## RpoB-associated proteins in Escherichia coli K12: anti-FLAG pull-down of SPA-tagged RpoB versus untagged mock

RpoB is the beta subunit of the bacterial RNA polymerase core enzyme. An E. coli K12 strain carrying a SPA tag (which contains a FLAG epitope and a TEV cleavage site) on the chromosomal rpoB gene was lysed, and the cleared lysate was captured on anti-FLAG beads. Bound complexes were released by TEV protease cleavage. Untagged K12 lysate was processed the same way as a mock control to show which proteins bind beads or TEV eluates nonspecifically.

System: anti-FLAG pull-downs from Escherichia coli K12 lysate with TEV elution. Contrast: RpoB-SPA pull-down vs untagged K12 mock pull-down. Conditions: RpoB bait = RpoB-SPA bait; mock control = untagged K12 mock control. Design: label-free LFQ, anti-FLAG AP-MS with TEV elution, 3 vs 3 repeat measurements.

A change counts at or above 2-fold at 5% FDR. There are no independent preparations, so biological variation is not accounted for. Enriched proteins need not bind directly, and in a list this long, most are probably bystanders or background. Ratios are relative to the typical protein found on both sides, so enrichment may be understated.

Of 551 proteins compared, 163 were enriched.

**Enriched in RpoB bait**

| gene | protein | fold change |
| --- | --- | --- |
| rpoS | RNA polymerase sigma factor RpoS | 10000-fold |
| rapA | RNA polymerase-associated protein RapA | 2100-fold |
| sspA | Stringent starvation protein A | 1900-fold |
| greB | Transcription elongation factor GreB | 1700-fold |
| argP | HTH-type transcriptional regulator ArgP | 1200-fold |
| rpoD | RNA polymerase sigma factor RpoD | 880-fold |
| nusA | Transcription termination/antitermination protein NusA | 540-fold |
| rpoN | RNA polymerase sigma-54 factor | 450-fold |
| rpoB | DNA-directed RNA polymerase subunit beta | 450-fold |
| rpoC | DNA-directed RNA polymerase subunit beta' | 450-fold |
| rpoZ | DNA-directed RNA polymerase subunit omega | 410-fold |
| crl | Sigma factor-binding protein Crl | 400-fold |
| rpoE | ECF RNA polymerase sigma-E factor | 400-fold |
| lrp | Leucine-responsive regulatory protein | 360-fold |
| rpoA | DNA-directed RNA polymerase subunit alpha | 250-fold |
| tgt | Queuine tRNA-ribosyltransferase | 200-fold |
| ddlB | D-alanine--D-alanine ligase B | 160-fold |
| pdxB | Erythronate-4-phosphate dehydrogenase | 110-fold |
| stpA | DNA-binding protein StpA | 100-fold |
| fis | DNA-binding protein Fis | 95-fold |
| rfaH | Transcription antitermination protein RfaH | 85-fold |
| nusG | Transcription termination/antitermination protein NusG | 66-fold |
| mgtA | Magnesium-transporting ATPase, P-type 1 | 62-fold |
| rdgC | Recombination-associated protein RdgC | 57-fold |
| allR | HTH-type transcriptional repressor AllR | 40-fold |
| malP | Maltodextrin phosphorylase | 40-fold |
| rpsO | Small ribosomal subunit protein uS15 | 35-fold |
| hupA | DNA-binding protein HU-alpha | 34-fold |
| polA | DNA polymerase I | 29-fold |
| cysB | HTH-type transcriptional regulator CysB | 29-fold |
| uvrA | UvrABC system protein A | 25-fold |
| glpA | Anaerobic glycerol-3-phosphate dehydrogenase subunit A | 24-fold |
| ihfA | Integration host factor subunit alpha | 22-fold |
| ihfB | Integration host factor subunit beta | 20-fold |
| phoB | Phosphate regulon transcriptional regulatory protein PhoB | 20-fold |
| lon | Lon protease | 19-fold |
| topA | DNA topoisomerase 1 | 18-fold |
| hupB | DNA-binding protein HU-beta | 18-fold |
| greA | Transcription elongation factor GreA | 16-fold |
| secB | Protein-export protein SecB | 16-fold |
| mfd | Transcription-repair-coupling factor | 15-fold |
| pstB | Phosphate import ATP-binding protein PstB | 14-fold |
| moaB | Molybdenum cofactor biosynthesis protein B | 13-fold |
| phoE | Outer membrane porin PhoE | 12-fold |
| ugpC | sn-glycerol-3-phosphate import ATP-binding protein UgpC | 12-fold |
| lamB | Maltoporin | 12-fold |
| hns | DNA-binding protein H-NS | 12-fold |
| treB | PTS system trehalose-specific EIIBC component | 11-fold |
| manX | PTS system mannose-specific EIIAB component | 10-fold |
| rlmI | Ribosomal RNA large subunit methyltransferase I | 9.7-fold |
| lepA | Elongation factor 4 | 9.6-fold |
| gadE | Transcriptional regulator GadE | 9.5-fold |
| glpD | Aerobic glycerol-3-phosphate dehydrogenase | 9.3-fold |
| hemB | Delta-aminolevulinic acid dehydratase | 9.1-fold |
| pepP | Xaa-Pro aminopeptidase | 9.1-fold |
| fnr | Fumarate and nitrate reduction regulatory protein | 8.9-fold |
| kdgR | HTH-type transcriptional regulator KdgR | 7.9-fold |
| secA | Protein translocase subunit SecA | 7-fold |
| cpxR | Transcriptional regulatory protein CpxR | 6.8-fold |
| ybaB | Nucleoid-associated protein YbaB | 6.7-fold |
| nfi | Endonuclease V | 6.3-fold |
| proQ | RNA chaperone ProQ | 6.2-fold |
| dksA | RNA polymerase-binding transcription factor DksA | 5.9-fold |
| ugpQ | Glycerophosphodiester phosphodiesterase, cytoplasmic | 5.7-fold |
| malT | HTH-type transcriptional regulator MalT | 5.7-fold |
| ydhQ | Protein YdhQ | 5.6-fold |
| ssb | Single-stranded DNA-binding protein | 5.5-fold |
| mukB | Chromosome partition protein MukB | 5.4-fold |
| phoP | Transcriptional regulatory protein PhoP | 5.4-fold |
| infB | Translation initiation factor IF-2 | 5.3-fold |
| skp | Chaperone protein Skp | 5.2-fold |
| ybjX | Uncharacterized protein YbjX | 5.2-fold |
| tolC | Outer membrane protein TolC | 4.4-fold |
| fabZ | 3-hydroxyacyl-[acyl-carrier-protein] dehydratase FabZ | 4.3-fold |
| ompR | DNA-binding dual transcriptional regulator OmpR | 3.8-fold |
| corA | Magnesium transport protein CorA | 3.8-fold |
| malK | Maltose/maltodextrin import ATP-binding protein MalK | 3.8-fold |
| add | Adenosine deaminase | 3.5-fold |
| ahpF | Alkyl hydroperoxide reductase subunit F | 3.2-fold |
| frdA | Fumarate reductase flavoprotein subunit | 3.1-fold |
| lpxD | UDP-3-O-(3-hydroxymyristoyl)glucosamine N-acyltransferase | 3.1-fold |
| lpoA | Penicillin-binding protein activator LpoA | 3.1-fold |
| engB | Probable GTP-binding protein EngB | 3.1-fold |
| pdxH | Pyridoxine/pyridoxamine 5'-phosphate oxidase | 3-fold |
| tsx | Nucleoside-specific channel-forming protein Tsx | 3-fold |
| tmaR | Pole-localizer protein TmaR | 3-fold |
| rpsB | Small ribosomal subunit protein uS2 | 2.9-fold |
| iraP | Anti-adapter protein IraP | 2.9-fold |
| frdB | Fumarate reductase iron-sulfur subunit | 2.9-fold |
| yncE | Uncharacterized protein YncE | 2.9-fold |
| zapB | Cell division protein ZapB | 2.8-fold |
| rplP | Large ribosomal subunit protein uL16 | 2.8-fold |
| sdaA | L-serine dehydratase 1 | 2.8-fold |
| phoU | Phosphate-specific transport system accessory protein PhoU | 2.8-fold |
| rpsA | Small ribosomal subunit protein bS1 | 2.8-fold |
| hypE | Carbamoyl dehydratase HypE | 2.8-fold |
| rplD | Large ribosomal subunit protein uL4 | 2.8-fold |
| rpmB | Large ribosomal subunit protein bL28 | 2.7-fold |
| glpK | Glycerol kinase | 2.7-fold |
| rpmH | Large ribosomal subunit protein bL34 | 2.7-fold |
| frdC | Fumarate reductase subunit C | 2.6-fold |
| grcA | Autonomous glycyl radical cofactor | 2.6-fold |
| trhP | tRNA hydroxylation protein P | 2.6-fold |
| gyrB | DNA gyrase subunit B | 2.5-fold |
| hemL | Glutamate-1-semialdehyde 2,1-aminomutase | 2.4-fold |
| ivy | Inhibitor of vertebrate lysozyme | 2.4-fold |
| acpP | Acyl carrier protein | 2.4-fold |
| rplE | Large ribosomal subunit protein uL5 | 2.4-fold |
| bamB | Outer membrane protein assembly factor BamB | 2.3-fold |
| rplB | Large ribosomal subunit protein uL2 | 2.3-fold |
| gyrA | DNA gyrase subunit A | 2.3-fold |
| malF | Maltose/maltodextrin transport system permease protein MalF | 2.3-fold |
| rplV | Large ribosomal subunit protein uL22 | 2.2-fold |
| prs | Ribose-phosphate pyrophosphokinase | 2.2-fold |
| rpsS | Small ribosomal subunit protein uS19 | 2.2-fold |
| rpsE | Small ribosomal subunit protein uS5 | 2.2-fold |
| udk | Uridine kinase | 2.2-fold |
| wbbK | Putative glycosyltransferase WbbK | 2.1-fold |
| rcsB | Transcriptional regulatory protein RcsB | 2.1-fold |
| rlpA | Endolytic peptidoglycan transglycosylase RlpA | 2.1-fold |
| cspE | Cold shock-like protein CspE | 2.1-fold |
| rstA | Transcriptional regulatory protein RstA | 2.1-fold |
| nlpD | Murein hydrolase activator NlpD | 2-fold |
| rpmF | Large ribosomal subunit protein bL32 | 2-fold |
| rplQ | Large ribosomal subunit protein bL17 | 2-fold |
| dcrB | Inner membrane lipoprotein DcrB | 2-fold |

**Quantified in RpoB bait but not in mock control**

| gene | protein name | replicates detected |
| --- | --- | --- |
| rpoH | RNA polymerase sigma factor RpoH | 3/3 |
| cedA | Cell division activator CedA | 3/3 |
| hsdR | Type I restriction enzyme EcoKI endonuclease subunit | 3/3 |
| nth | Endonuclease III | 3/3 |
| ligA | DNA ligase | 3/3 |
| yqiB | Uncharacterized protein YqiB | 3/3 |
| rob | Right origin-binding protein | 3/3 |
| ushA | Protein UshA | 3/3 |
| mutM | Formamidopyrimidine-DNA glycosylase | 3/3 |
| yaaA | DNA-binding and peroxide stress resistance protein YaaA | 3/3 |
| xthA | Exodeoxyribonuclease III | 3/3 |
| dcuR | Transcriptional regulatory protein DcuR | 3/3 |
| hybO | Hydrogenase-2 small chain | 3/3 |
| nfo | Endonuclease 4 | 3/3 |
| yfhH | Uncharacterized HTH-type transcriptional regulator YfhH | 3/3 |
| hybA | Hydrogenase-2 operon protein HybA | 3/3 |
| yfeD | Uncharacterized protein YfeD | 3/3 |
| coaA | Pantothenate kinase | 3/3 |
| proW | Glycine betaine/proline betaine transport system permease protein ProW | 3/3 |
| chbA | PTS system N,N'-diacetylchitobiose-specific EIIA component | 3/3 |
| codA | Cytosine deaminase | 3/3 |
| thiI | tRNA sulfurtransferase | 3/3 |
| seqA | Negative modulator of initiation of replication | 3/3 |
| truB | tRNA pseudouridine synthase B | 3/3 |
| ydjY | Uncharacterized protein YdjY | 3/3 |
| fecI | Ferric citrate uptake sigma factor FecI | 3/3 |
| gadW | HTH-type transcriptional regulator GadW | 3/3 |
| entF | Enterobactin synthase component F | 3/3 |
| pstC | Phosphate transport system permease protein PstC | 3/3 |
| rcbA | Double-strand break reduction protein | 3/3 |
| rsmH | Ribosomal RNA small subunit methyltransferase H | 3/3 |
| tag | DNA-3-methyladenine glycosylase 1 | 3/3 |
| ampH | D-alanyl-D-alanine-carboxypeptidase/endopeptidase AmpH | 3/3 |
| pstA | Phosphate transport system permease protein PstA | 3/3 |
| phnN | Ribose 1,5-bisphosphate phosphokinase PhnN | 3/3 |
| flu | Antigen 43 | 3/3 |
| yjjI | Uncharacterized protein YjjI | 3/3 |

The enriched proteins include the core RNA polymerase subunits (RpoA, RpoB, RpoC, RpoZ) and the factors that bind the core: the sigma factors RpoS, RpoD, RpoN and RpoE, with RpoH found only with the bait, plus the sigma-binding protein Crl and the elongation and termination factors NusA, NusG, GreB, RfaH and RapA. Nucleoid proteins and transcription regulators such as Fis, StpA, HU-alpha, Lrp and ArgP probably come along on DNA bound to the polymerase, and some enriched metabolic enzymes may be indirect or nonspecific binders. The replicates are repeated injections of one pooled eluate, so they capture measurement noise rather than variation between pull-downs.